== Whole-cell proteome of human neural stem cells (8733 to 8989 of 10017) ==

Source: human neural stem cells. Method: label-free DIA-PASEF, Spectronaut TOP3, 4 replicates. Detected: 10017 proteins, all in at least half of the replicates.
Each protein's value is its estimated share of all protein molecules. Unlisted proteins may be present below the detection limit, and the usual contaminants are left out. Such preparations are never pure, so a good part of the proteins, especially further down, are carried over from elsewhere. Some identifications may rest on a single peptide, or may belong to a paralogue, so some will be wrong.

8733. XYLB – Xylulose kinase [O75191] — 5.8 ppm
8734. SHROOM4 – Protein Shroom4 [Q9ULL8] — 5.8 ppm, known location: cytoplasm and cytoskeleton
8735. ZNF175 – Zinc finger protein 175 [Q9Y473] — 5.8 ppm, known location: cytoplasm and nucleus
8736. S100A10 – Protein S100-A10 [P60903] — 5.8 ppm
8737. ELOVL6 – Very long chain fatty acid elongase 6 [Q9H5J4] — 5.8 ppm, known location: endoplasmic reticulum
8738. PLEKHG5 – Pleckstrin homology domain-containing family G member 5 [O94827] — 5.8 ppm, known location: cytoplasm and perinuclear region
8739. RBM41 – RNA-binding protein 41 [Q96IZ5] — 5.8 ppm
8740. NPHP3 – Nephrocystin-3 [Q7Z494] — 5.8 ppm, known location: cell projection and cilium
8741. PAQR4 – Progestin and adipoQ receptor family member 4 [Q8N4S7] — 5.8 ppm, known location: Golgi
8742. TMTC4 – Protein O-mannosyl-transferase TMTC4 [Q5T4D3] — 5.8 ppm, known location: membrane and endoplasmic reticulum
8743. HPS1 – BLOC-3 complex member HPS1 [Q92902] — 5.8 ppm
8744. MAGEL2 – MAGE-like protein 2 [Q9UJ55] — 5.8 ppm, known location: early endosome and cytoplasm
8745. TMEM127 – Transmembrane protein 127 [O75204] — 5.8 ppm, known location: cell membrane and cytoplasm
8746. ATG4A – Cysteine protease ATG4A [Q8WYN0] — 5.8 ppm, known location: cytoplasm
8747. CCNJ – Cyclin-J [Q5T5M9] — 5.8 ppm
8748. APBA3 – Amyloid-beta A4 precursor protein-binding family A member 3 [O96018] — 5.8 ppm, known location: cytoplasm and perinuclear region
8749. NLGN4Y – Neuroligin-4, Y-linked [Q8NFZ3] — 5.8 ppm, known location: cell membrane and postsynaptic density membrane
8750. GNPTG – N-acetylglucosamine-1-phosphotransferase subunit gamma [Q9UJJ9] — 5.8 ppm, known location: secreted and Golgi
8751. LMLN – Leishmanolysin-like peptidase [Q96KR4] — 5.8 ppm, known location: cytoplasm and lipid droplet
8752. SANBR – SANT and BTB domain regulator of class switch recombination [Q6NSI8] — 5.8 ppm
8753. C5orf24 – UPF0461 protein C5orf24 [Q7Z6I8] — 5.8 ppm
8754. NCAN – Neurocan core protein [O14594] — 5.8 ppm, known location: secreted
8755. FAM111A – Serine protease FAM111A [Q96PZ2] — 5.8 ppm, known location: nucleus and chromosome
8756. PABPC5 – Polyadenylate-binding protein 5 [Q96DU9] — 5.8 ppm, known location: cytoplasm and mitochondrion
8757. SLC44A5 – Choline transporter-like protein 5 [Q8NCS7] — 5.8 ppm, known location: cell membrane
8758. GRTP1 – Growth hormone-regulated TBC protein 1 [Q5TC63] — 5.8 ppm
8759. ARX – Homeobox protein ARX [Q96QS3] — 5.7 ppm, known location: nucleus
8760. AFAP1 – Actin filament-associated protein 1 [Q8N556] — 5.7 ppm, known location: cytoplasm and cytoskeleton
8761. ZFAT – Zinc finger protein ZFAT [Q9P243] — 5.7 ppm, known location: nucleus and cytoplasm
8762. PIGV – GPI alpha-1,6-mannosyltransferase 2 [Q9NUD9] — 5.7 ppm, known location: endoplasmic reticulum
8763. PLXNA2 – Plexin-A2 [O75051] — 5.7 ppm, known location: cell membrane
8764. ATP13A2 – Polyamine-transporting ATPase 13A2 [Q9NQ11] — 5.7 ppm, known location: lysosome and late endosome membrane
8765. EPM2A – Laforin [O95278] — 5.7 ppm, known location: cytoplasm and endoplasmic reticulum
8766. ABCB6 – ATP-binding cassette sub-family B member 6 [Q9NP58] — 5.7 ppm, known location: cell membrane and mitochondrion
8767. PIK3CD – Phosphatidylinositol 4,5-bisphosphate 3-kinase catalytic subunit delta isoform [O00329] — 5.7 ppm, known location: cytoplasm
8768. CGREF1 – Cell growth regulator with EF hand domain protein 1 [Q99674] — 5.7 ppm, known location: secreted
8769. SLC36A1 – Proton-coupled amino acid transporter 1 [Q7Z2H8] — 5.7 ppm, known location: cell membrane and apical cell membrane
8770. RCHY1 – RING finger and CHY zinc finger domain-containing protein 1 [Q96PM5] — 5.7 ppm, known location: nucleus and cytoplasm
8771. HAPSTR1 – HUWE1-associated protein modifying stress responses 1 [Q14CZ0] — 5.7 ppm, known location: nucleus and cytoplasm
8772. DIPK1C – Divergent protein kinase domain 1C [Q0P6D2] — 5.7 ppm, known location: endoplasmic reticulum
8773. AP1AR – AP-1 complex-associated regulatory protein [Q63HQ0] — 5.7 ppm, known location: Golgi and late endosome
8774. CBX4 – E3 SUMO-protein ligase CBX4 [O00257] — 5.7 ppm, known location: nucleus
8775. CGRRF1 – Cell growth regulator with RING finger domain protein 1 [Q99675] — 5.7 ppm, known location: nucleus and endoplasmic reticulum
8776. ATMIN – ATM interactor [O43313] — 5.7 ppm, known location: nucleus
8777. ZNF273 – Zinc finger protein 273 [Q14593] — 5.7 ppm, known location: nucleus
8778. PRRX2 – Paired mesoderm homeobox protein 2 [Q99811] — 5.7 ppm, known location: nucleus
8779. EURL – Protein EURL homolog [Q9NYK6] — 5.7 ppm
8780. STOX2 – Storkhead-box protein 2 [Q9P2F5] — 5.7 ppm
8781. INO80E – INO80 complex subunit E [Q8NBZ0] — 5.7 ppm, known location: nucleus
8782. INPP5E – Phosphatidylinositol polyphosphate 5-phosphatase type IV [Q9NRR6] — 5.7 ppm, known location: cytoplasm and cytoskeleton
8783. ZNF160 – Zinc finger protein 160 [Q9HCG1] — 5.7 ppm, known location: nucleus
8784. FAM185A – Protein FAM185A [Q8N0U4] — 5.6 ppm
8785. DNAJC25 – DnaJ homolog subfamily C member 25 [Q9H1X3] — 5.6 ppm, known location: membrane
8786. E4F1 – Transcription factor E4F1 [Q66K89] — 5.6 ppm, known location: nucleus and nucleoplasm
8787. ZNF134 – Zinc finger protein 134 [P52741] — 5.6 ppm, known location: nucleus
8788. GNB5 – Guanine nucleotide-binding protein subunit beta-5 [O14775] — 5.6 ppm, known location: membrane
8789. COL1A1 – Collagen alpha-1(I) chain [P02452] — 5.6 ppm, known location: secreted and extracellular space
8790. PABIR1 – PPP2R1A-PPP2R2A-interacting phosphatase regulator 1 [Q96E09] — 5.6 ppm, known location: nucleus and cytoplasm
8791. ZNF92 – Zinc finger protein 92 [Q03936] — 5.6 ppm, known location: nucleus
8792. BICRAL – BRD4-interacting chromatin-remodeling complex-associated protein-like [Q6AI39] — 5.6 ppm
8793. CDCA7 – Cell division cycle-associated protein 7 [Q9BWT1] — 5.6 ppm, known location: nucleus and cytoplasm
8794. FNDC10 – Fibronectin type III domain-containing protein 10 [F2Z333] — 5.6 ppm, known location: membrane
8795. NPRL2 – GATOR1 complex protein NPRL2 [Q8WTW4] — 5.6 ppm, known location: lysosome
8796. ZNF526 – Zinc finger protein 526 [Q8TF50] — 5.6 ppm, known location: nucleus
8797. WASHC2C – WASH complex subunit 2C [Q9Y4E1] — 5.6 ppm, known location: early endosome membrane and cell membrane
8798. MBNL1 – Muscleblind-like protein 1 [Q9NR56] — 5.6 ppm, known location: nucleus and cytoplasm
8799. CSNK1G2 – Casein kinase I isoform gamma-2 [P78368] — 5.6 ppm, known location: cytoplasm and cell cortex
8800. SLC25A26 – Mitochondrial S-adenosylmethionine carrier protein [Q70HW3] — 5.6 ppm, known location: mitochondrion
8801. PIGR – Polymeric immunoglobulin receptor [P01833] — 5.6 ppm, known location: cell membrane and secreted
8802. ZNF589 – Zinc finger protein 589 [Q86UQ0] — 5.6 ppm, known location: nucleus
8803. SALL3 – Sal-like protein 3 [Q9BXA9] — 5.6 ppm, known location: nucleus
8804. CEBPG – CCAAT/enhancer-binding protein gamma [P53567] — 5.6 ppm, known location: nucleus
8805. TM2D3 – TM2 domain-containing protein 3 [Q9BRN9] — 5.6 ppm, known location: membrane
8806. ZSWIM8 – Zinc finger SWIM domain-containing protein 8 [A7E2V4] — 5.6 ppm, known location: cytoplasm and cytosol
8807. FBXO44 – F-box only protein 44 [Q9H4M3] — 5.6 ppm
8808. ZKSCAN4 – Zinc finger protein with KRAB and SCAN domains 4 [Q969J2] — 5.6 ppm, known location: nucleus
8809. TEDC1 – Tubulin epsilon and delta complex protein 1 [Q86SX3] — 5.6 ppm, known location: cell projection and cilium
8810. SLC25A32 – Solute carrier family 25 member 32 [Q9H2D1] — 5.6 ppm, known location: mitochondrion
8811. ITGB1BP1 – Integrin beta-1-binding protein 1 [O14713] — 5.6 ppm, known location: nucleus and cytoplasm
8812. UBOX5 – RING finger protein 37 [O94941] — 5.6 ppm, known location: nucleus
8813. AP5S1 – AP-5 complex subunit sigma-1 [Q9NUS5] — 5.6 ppm, known location: cytoplasm and cytosol
8814. SNAPC1 – snRNA-activating protein complex subunit 1 [Q16533] — 5.6 ppm, known location: nucleus
8815. DENND4A – C-myc promoter-binding protein [Q7Z401] — 5.6 ppm, known location: nucleus
8816. MSL3B – MSL complex subunit 3B [P0C860] — 5.6 ppm, known location: nucleus
8817. PCDHB14 – Protocadherin beta-14 [Q9Y5E9] — 5.6 ppm, known location: cell membrane
8818. FAM200A – Protein FAM200A [Q8TCP9] — 5.6 ppm, known location: membrane
8819. PHLPP2 – PH domain leucine-rich repeat-containing protein phosphatase 2 [Q6ZVD8] — 5.6 ppm, known location: cytoplasm and membrane
8820. PFKFB3 – 6-phosphofructo-2-kinase/fructose-2,6-bisphosphatase 3 [Q16875] — 5.6 ppm
8821. SULT1A1 – Sulfotransferase 1A1 [P50225] — 5.5 ppm, known location: cytoplasm
8822. SUGCT – Succinyl-CoA:glutarate CoA-transferase [Q9HAC7] — 5.5 ppm, known location: mitochondrion
8823. MYPOP – Myb-related transcription factor, partner of profilin [Q86VE0] — 5.5 ppm, known location: nucleus
8824. MTHFD2L – Bifunctional methylenetetrahydrofolate dehydrogenase/cyclohydrolase 2, mitochondrial [Q9H903] — 5.5 ppm, known location: mitochondrion
8825. SFN – 14-3-3 protein sigma [P31947] — 5.5 ppm, known location: cytoplasm and nucleus
8826. TMEM186 – Transmembrane protein 186 [Q96B77] — 5.5 ppm, known location: mitochondrion
8827. MTERF2 – Transcription termination factor 2, mitochondrial [Q49AM1] — 5.5 ppm, known location: mitochondrion
8828. ZNF320 – Zinc finger protein 320 [A2RRD8] — 5.5 ppm, known location: nucleus
8829. ABHD14B – Putative protein-lysine deacylase ABHD14B [Q96IU4] — 5.5 ppm, known location: cytoplasm and nucleus
8830. GRK5 – G protein-coupled receptor kinase 5 [P34947] — 5.5 ppm, known location: cytoplasm and nucleus
8831. CP – Ceruloplasmin [P00450] — 5.5 ppm, known location: secreted
8832. FBXL14 – F-box/LRR-repeat protein 14 [Q8N1E6] — 5.5 ppm, known location: cytoplasm
8833. TXNDC11 – Thioredoxin domain-containing protein 11 [Q6PKC3] — 5.5 ppm, known location: endoplasmic reticulum
8834. ZNF408 – Zinc finger protein 408 [Q9H9D4] — 5.5 ppm, known location: nucleus
8835. TRAK1 – Trafficking kinesin-binding protein 1 [Q9UPV9] — 5.5 ppm, known location: cytoplasm and nucleus
8836. RYK – Tyrosine-protein kinase RYK [P34925] — 5.5 ppm, known location: membrane and nucleus
8837. CYTH1 – Cytohesin-1 [Q15438] — 5.5 ppm, known location: cell membrane and cytoplasm
8838. SAMD10 – Sterile alpha motif domain-containing protein 10 [Q9BYL1] — 5.5 ppm
8839. SLC22A23 – Solute carrier family 22 member 23 [A1A5C7] — 5.5 ppm, known location: membrane
8840. SNX21 – Sorting nexin-21 [Q969T3] — 5.5 ppm, known location: cytoplasmic vesicle membrane and early endosome membrane
8841. UBE2D4 – Ubiquitin-conjugating enzyme E2 D4 [Q9Y2X8] — 5.5 ppm
8842. ZNF468 – Zinc finger protein 468 [Q5VIY5] — 5.5 ppm, known location: nucleus
8843. ADAT2 – tRNA-specific adenosine deaminase 2 [Q7Z6V5] — 5.5 ppm
8844. TADA2A – Transcriptional adapter 2-alpha [O75478] — 5.5 ppm, known location: nucleus and chromosome
8845. ACVR2A – Activin receptor type-2A [P27037] — 5.5 ppm, known location: cell membrane
8846. PCNX3 – Pecanex-like protein 3 [Q9H6A9] — 5.5 ppm, known location: membrane
8847. PXMP4 – Peroxisomal membrane protein 4 [Q9Y6I8] — 5.5 ppm, known location: peroxisome
8848. COA5 – Cytochrome c oxidase assembly factor 5 [Q86WW8] — 5.5 ppm
8849. BRF2 – Transcription factor IIIB 50 kDa subunit [Q9HAW0] — 5.5 ppm, known location: nucleus
8850. ZMIZ2 – Zinc finger MIZ domain-containing protein 2 [Q8NF64] — 5.5 ppm, known location: nucleus
8851. ERO1B – ERO1-like protein beta [Q86YB8] — 5.5 ppm, known location: endoplasmic reticulum
8852. ELAVL4 – ELAV-like protein 4 [P26378] — 5.5 ppm, known location: cytoplasm and perikaryon
8853. B4GALT3 – Beta-1,4-galactosyltransferase 3 [O60512] — 5.5 ppm, known location: Golgi
8854. RRAGB – Ras-related GTP-binding protein B [Q5VZM2] — 5.5 ppm, known location: cytoplasm and lysosome
8855. PHC3 – Polyhomeotic-like protein 3 [Q8NDX5] — 5.5 ppm, known location: nucleus
8856. PER1 – Period circadian protein homolog 1 [O15534] — 5.5 ppm, known location: nucleus and cytoplasm
8857. ANKRD6 – Ankyrin repeat domain-containing protein 6 [Q9Y2G4] — 5.4 ppm
8858. ZFX – Zinc finger X-chromosomal protein [P17010] — 5.4 ppm, known location: nucleus
8859. MAMDC2 – MAM domain-containing protein 2 [Q7Z304] — 5.4 ppm, known location: secreted and extracellular space
8860. ZNF417 – Zinc finger protein 417 [Q8TAU3] — 5.4 ppm, known location: nucleus
8861. DEPDC1 – DEP domain-containing protein 1A [Q5TB30] — 5.4 ppm, known location: nucleus
8862. MFSD14A – Hippocampus abundant transcript 1 protein [Q96MC6] — 5.4 ppm, known location: membrane
8863. EGR1 – Early growth response protein 1 [P18146] — 5.4 ppm, known location: nucleus and cytoplasm
8864. TUB – Tubby protein homolog [P50607] — 5.4 ppm, known location: cytoplasm and nucleus
8865. FAAP20 – Fanconi anemia core complex-associated protein 20 [Q6NZ36] — 5.4 ppm, known location: nucleus and chromosome
8866. ANOS1 – Anosmin-1 [P23352] — 5.4 ppm, known location: cell membrane and secreted
8867. ELF1 – ETS-related transcription factor Elf-1 [P32519] — 5.4 ppm, known location: nucleus
8868. LRRC45 – Leucine-rich repeat-containing protein 45 [Q96CN5] — 5.4 ppm, known location: cytoplasm and cytoskeleton
8869. CDC25B – M-phase inducer phosphatase 2 [P30305] — 5.4 ppm, known location: cytoplasm and cytoskeleton
8870. AGO3 – Protein argonaute-3 [Q9H9G7] — 5.4 ppm, known location: cytoplasm and p-body
8871. VAV3 – Guanine nucleotide exchange factor VAV3 [Q9UKW4] — 5.4 ppm
8872. ATG14 – Beclin 1-associated autophagy-related key regulator [Q6ZNE5] — 5.4 ppm, known location: cytoplasm and endoplasmic reticulum
8873. TRO – Trophinin [Q12816] — 5.4 ppm
8874. CLK1 – Dual specificity protein kinase CLK1 [P49759] — 5.4 ppm, known location: nucleus
8875. B3GALT1 – Beta-1,3-galactosyltransferase 1 [Q9Y5Z6] — 5.4 ppm, known location: Golgi
8876. ENTREP3 – Protein ENTREP3 [P81408] — 5.4 ppm, known location: membrane
8877. ENKD1 – Enkurin domain-containing protein 1 [Q9H0I2] — 5.4 ppm, known location: cytoplasm and cytoskeleton
8878. IFI30 – Gamma-interferon-inducible lysosomal thiol reductase [P13284] — 5.4 ppm, known location: secreted and lysosome
8879. BORCS7 – BLOC-1-related complex subunit 7 [Q96B45] — 5.4 ppm, known location: lysosome
8880. PNPLA4 – Patatin-like phospholipase domain-containing protein 4 [P41247] — 5.4 ppm, known location: mitochondrion
8881. KNDC1 – Kinase non-catalytic C-lobe domain-containing protein 1 [Q76NI1] — 5.4 ppm, known location: cell projection and dendrite
8882. ITPKC – Inositol-trisphosphate 3-kinase C [Q96DU7] — 5.4 ppm, known location: nucleus and cytoplasm
8883. MAN1C1 – Mannosyl-oligosaccharide 1,2-alpha-mannosidase IC [Q9NR34] — 5.4 ppm, known location: Golgi
8884. PHIP – PH-interacting protein [Q8WWQ0] — 5.4 ppm, known location: nucleus
8885. ZSCAN30 – Zinc finger and SCAN domain-containing protein 30 [Q86W11] — 5.4 ppm, known location: nucleus
8886. ZCCHC14 – Zinc finger CCHC domain-containing protein 14 [Q8WYQ9] — 5.4 ppm
8887. KMT5B – Histone-lysine N-methyltransferase KMT5B [Q4FZB7] — 5.4 ppm, known location: nucleus and chromosome
8888. ZNG1B – Zinc-regulated GTPase metalloprotein activator 1B [Q8IUF1] — 5.4 ppm, known location: nucleus
8889. TMEM62 – Transmembrane protein 62 [Q0P6H9] — 5.4 ppm, known location: membrane
8890. CMC2 – COX assembly mitochondrial protein 2 homolog [Q9NRP2] — 5.4 ppm, known location: mitochondrion
8891. ZNF253 – Zinc finger protein 253 [O75346] — 5.4 ppm, known location: nucleus
8892. ZNF264 – Zinc finger protein 264 [O43296] — 5.3 ppm, known location: nucleus
8893. RPS6KA6 – Ribosomal protein S6 kinase alpha-6 [Q9UK32] — 5.3 ppm, known location: cytoplasm and cytosol
8894. SNRNP25 – U11/U12 small nuclear ribonucleoprotein 25 kDa protein [Q9BV90] — 5.3 ppm, known location: nucleus
8895. ALG14 – UDP-N-acetylglucosamine transferase subunit ALG14 [Q96F25] — 5.3 ppm, known location: endoplasmic reticulum
8896. ZNF141 – Zinc finger protein 141 [Q15928] — 5.3 ppm, known location: nucleus
8897. CDS1 – Phosphatidate cytidylyltransferase 1 [Q92903] — 5.3 ppm, known location: endoplasmic reticulum
8898. EPCAM – Epithelial cell adhesion molecule [P16422] — 5.3 ppm, known location: lateral cell membrane and cell junction
8899. IDS – Iduronate 2-sulfatase [P22304] — 5.3 ppm, known location: lysosome
8900. DOCK3 – Dedicator of cytokinesis protein 3 [Q8IZD9] — 5.3 ppm, known location: cytoplasm
8901. IFIT1 – Antiviral innate immune response effector IFIT1 [P09914] — 5.3 ppm, known location: cytoplasm
8902. SGCE – Epsilon-sarcoglycan [O43556] — 5.3 ppm, known location: cell membrane and sarcolemma
8903. ZIC5 – Zinc finger protein ZIC 5 [Q96T25] — 5.3 ppm, known location: nucleus
8904. RNF10 – E3 ubiquitin-protein ligase RNF10 [Q8N5U6] — 5.3 ppm, known location: cytoplasm and nucleus
8905. RHOBTB1 – Rho-related BTB domain-containing protein 1 [O94844] — 5.3 ppm
8906. CDC26 – Anaphase-promoting complex subunit CDC26 [Q8NHZ8] — 5.3 ppm, known location: nucleus
8907. OLFM1 – Noelin [Q99784] — 5.3 ppm, known location: secreted and synapse
8908. CCDC126 – Coiled-coil domain-containing protein 126 [Q96EE4] — 5.3 ppm, known location: secreted
8909. RBP7 – Retinoid-binding protein 7 [Q96R05] — 5.3 ppm, known location: cytoplasm
8910. FABP3 – Fatty acid-binding protein, heart [P05413] — 5.3 ppm, known location: cytoplasm
8911. ZFYVE1 – Zinc finger FYVE domain-containing protein 1 [Q9HBF4] — 5.3 ppm, known location: Golgi and endoplasmic reticulum
8912. USP31 – Ubiquitin carboxyl-terminal hydrolase 31 [Q70CQ4] — 5.3 ppm
8913. ADCY7 – Adenylate cyclase type 7 [P51828] — 5.3 ppm, known location: membrane
8914. NFASC – Neurofascin [O94856] — 5.3 ppm, known location: cell membrane and cell junction
8915. SGSM3 – Small G protein signaling modulator 3 [Q96HU1] — 5.3 ppm, known location: cytoplasm
8916. ARHGAP22 – Rho GTPase-activating protein 22 [Q7Z5H3] — 5.3 ppm, known location: cytoplasm and nucleus
8917. USP21 – Ubiquitin carboxyl-terminal hydrolase 21 [Q9UK80] — 5.3 ppm, known location: cytoplasm and nucleus
8918. RWDD2B – RWD domain-containing protein 2B [P57060] — 5.3 ppm
8919. MAST3 – Microtubule-associated serine/threonine-protein kinase 3 [O60307] — 5.3 ppm, known location: cytoplasm
8920. ZSWIM3 – Zinc finger SWIM domain-containing protein 3 [Q96MP5] — 5.3 ppm
8921. FERRY3 – Ferry endosomal RAB5 effector complex subunit 3 [Q9NQ89] — 5.2 ppm, known location: cytoplasm and early endosome
8922. PALB2 – Partner and localizer of BRCA2 [Q86YC2] — 5.2 ppm, known location: nucleus
8923. ZBED6 – Zinc finger BED domain-containing protein 6 [P86452] — 5.2 ppm, known location: nucleus and nucleolus
8924. ZBTB38 – Zinc finger and BTB domain-containing protein 38 [Q8NAP3] — 5.2 ppm, known location: nucleus and chromosome
8925. SNRNP35 – U11/U12 small nuclear ribonucleoprotein 35 kDa protein [Q16560] — 5.2 ppm, known location: nucleus
8926. SFR1 – Swi5-dependent recombination DNA repair protein 1 homolog [Q86XK3] — 5.2 ppm, known location: nucleus
8927. GTDC1 – tRNA-queuosine alpha-mannosyltransferase [Q4AE62] — 5.2 ppm, known location: cytoplasm and nucleus
8928. GRAMD1C – Protein Aster-C [Q8IYS0] — 5.2 ppm, known location: endoplasmic reticulum and cell membrane
8929. SYNGAP1 – Ras/Rap GTPase-activating protein SynGAP [Q96PV0] — 5.2 ppm
8930. SLC8A1 – Sodium/calcium exchanger 1 [P32418] — 5.2 ppm, known location: cell membrane
8931. NTRK3 – NT-3 growth factor receptor [Q16288] — 5.2 ppm, known location: membrane
8932. NUDT7 – Peroxisomal coenzyme A diphosphatase NUDT7 [P0C024] — 5.2 ppm, known location: peroxisome
8933. FUT10 – GDP-fucose protein O-fucosyltransferase 3 [Q6P4F1] — 5.2 ppm, known location: endoplasmic reticulum and Golgi
8934. PIGA – Phosphatidylinositol N-acetylglucosaminyltransferase subunit A [P37287] — 5.2 ppm, known location: endoplasmic reticulum
8935. LRRC14 – Leucine-rich repeat-containing protein 14 [Q15048] — 5.2 ppm, known location: cytoplasm
8936. MAP3K2 – Mitogen-activated protein kinase kinase kinase 2 [Q9Y2U5] — 5.2 ppm, known location: cytoplasm and nucleus
8937. ANKRD16 – Ankyrin repeat domain-containing protein 16 [Q6P6B7] — 5.2 ppm, known location: cytoplasm and nucleus
8938. XKR5 – XK-related protein 5 [Q6UX68] — 5.2 ppm, known location: cell membrane
8939. CNTRL – Centriolin [Q7Z7A1] — 5.2 ppm, known location: cytoplasm and cytoskeleton
8940. UTP14C – U3 small nucleolar RNA-associated protein 14 homolog C [Q5TAP6] — 5.2 ppm, known location: nucleus and nucleolus
8941. MREG – Melanoregulin [Q8N565] — 5.2 ppm, known location: apical cell membrane and melanosome membrane
8942. BFAR – Bifunctional apoptosis regulator [Q9NZS9] — 5.2 ppm, known location: endoplasmic reticulum
8943. DIO3 – Thyroxine 5-deiodinase [P55073] — 5.2 ppm, known location: cell membrane and endosome membrane
8944. GLI4 – Zinc finger protein GLI4 [P10075] — 5.2 ppm, known location: nucleus
8945. TSPO – Translocator protein [P30536] — 5.2 ppm, known location: mitochondrion
8946. ACP6 – Lysophosphatidic acid phosphatase type 6 [Q9NPH0] — 5.2 ppm, known location: mitochondrion
8947. COQ4 – Ubiquinone biosynthesis protein COQ4 homolog, mitochondrial [Q9Y3A0] — 5.2 ppm, known location: mitochondrion
8948. CCDC85B – Coiled-coil domain-containing protein 85B [Q15834] — 5.2 ppm, known location: nucleus and cytoplasm
8949. ATP7A – Copper-transporting ATPase 1 [Q04656] — 5.2 ppm, known location: Golgi and cell membrane
8950. ANKRD49 – Ankyrin repeat domain-containing protein 49 [Q8WVL7] — 5.2 ppm, known location: nucleus
8951. ING4 – Inhibitor of growth protein 4 [Q9UNL4] — 5.2 ppm, known location: nucleus
8952. CTC1 – CST complex subunit CTC1 [Q2NKJ3] — 5.2 ppm, known location: nucleus and chromosome
8953. SLC25A36 – Solute carrier family 25 member 36 [Q96CQ1] — 5.2 ppm, known location: mitochondrion
8954. ZDHHC2 – Palmitoyltransferase ZDHHC2 [Q9UIJ5] — 5.2 ppm, known location: postsynaptic density and postsynaptic recycling endosome membrane
8955. GCNT2 – N-acetyllactosaminide beta-1,6-N-acetylglucosaminyl-transferase [Q8N0V5] — 5.2 ppm, known location: Golgi
8956. NAIF1 – Nuclear apoptosis-inducing factor 1 [Q69YI7] — 5.2 ppm, known location: nucleus
8957. FAM171B – Protein FAM171B [Q6P995] — 5.2 ppm, known location: cytoplasmic granule and membrane
8958. USPL1 – SUMO-specific isopeptidase USPL1 [Q5W0Q7] — 5.2 ppm, known location: nucleus and cajal body
8959. SMURF2 – E3 ubiquitin-protein ligase SMURF2 [Q9HAU4] — 5.2 ppm, known location: nucleus and cytoplasm
8960. EXD3 – Exonuclease mut-7 homolog [Q8N9H8] — 5.1 ppm
8961. ZNF280C – Zinc finger protein 280C [Q8ND82] — 5.1 ppm, known location: nucleus
8962. LPAR1 – Lysophosphatidic acid receptor 1 [Q92633] — 5.1 ppm, known location: cell surface and cell membrane
8963. ZNF41 – Zinc finger protein 41 [P51814] — 5.1 ppm, known location: nucleus
8964. IBTK – Inhibitor of Bruton tyrosine kinase [Q9P2D0] — 5.1 ppm, known location: cytoplasm and membrane
8965. ADCK1 – AarF domain-containing protein kinase 1 [Q86TW2] — 5.1 ppm, known location: mitochondrion
8966. HDAC5 – Histone deacetylase 5 [Q9UQL6] — 5.1 ppm, known location: nucleus and cytoplasm
8967. NHSL2 – NHS-like protein 2 [Q5HYW2] — 5.1 ppm
8968. FAAH – Fatty-acid amide hydrolase 1 [O00519] — 5.1 ppm, known location: endomembrane system and cytoplasm
8969. ZIK1 – Zinc finger protein interacting with ribonucleoprotein K [Q3SY52] — 5.1 ppm, known location: nucleus
8970. FCSK – L-fucose kinase [Q8N0W3] — 5.1 ppm
8971. FBXW2 – F-box/WD repeat-containing protein 2 [Q9UKT8] — 5.1 ppm
8972. ZNF184 – Zinc finger protein 184 [Q99676] — 5.1 ppm, known location: nucleus
8973. BTBD9 – BTB/POZ domain-containing protein 9 [Q96Q07] — 5.1 ppm
8974. USP36 – Ubiquitin carboxyl-terminal hydrolase 36 [Q9P275] — 5.1 ppm, known location: nucleus and nucleolus
8975. RBM18 – Probable RNA-binding protein 18 [Q96H35] — 5.1 ppm
8976. COL14A1 – Collagen alpha-1(XIV) chain [Q05707] — 5.1 ppm, known location: secreted and extracellular space
8977. ATG10 – Ubiquitin-like-conjugating enzyme ATG10 [Q9H0Y0] — 5.1 ppm, known location: cytoplasm
8978. CLOCK – Circadian locomoter output cycles protein kaput [O15516] — 5.1 ppm, known location: nucleus and cytoplasm
8979. MUS81 – Structure-specific endonuclease subunit MUS81 [Q96NY9] — 5.1 ppm, known location: nucleus and nucleolus
8980. ZNF839 – Zinc finger protein 839 [A8K0R7] — 5.1 ppm
8981. TPK1 – Thiamine pyrophosphokinase 1 [Q9H3S4] — 5.1 ppm
8982. ZNF623 – Zinc finger protein 623 [O75123] — 5.1 ppm, known location: nucleus
8983. MROH2A – Maestro heat-like repeat-containing protein family member 2A [A6NES4] — 5.1 ppm
8984. CEP89 – Centrosomal protein of 89 kDa [Q96ST8] — 5.1 ppm, known location: cytoplasm and cytosol
8985. DNLZ – DNL-type zinc finger protein [Q5SXM8] — 5.1 ppm, known location: mitochondrion
8986. CRYL1 – Lambda-crystallin homolog [Q9Y2S2] — 5.1 ppm, known location: cytoplasm
8987. ZNF430 – Zinc finger protein 430 [Q9H8G1] — 5.1 ppm, known location: nucleus
8988. CASZ1 – Zinc finger protein castor homolog 1 [Q86V15] — 5.1 ppm, known location: nucleus
8989. ARMCX5 – Armadillo repeat-containing X-linked protein 5 [Q6P1M9] — 5.1 ppm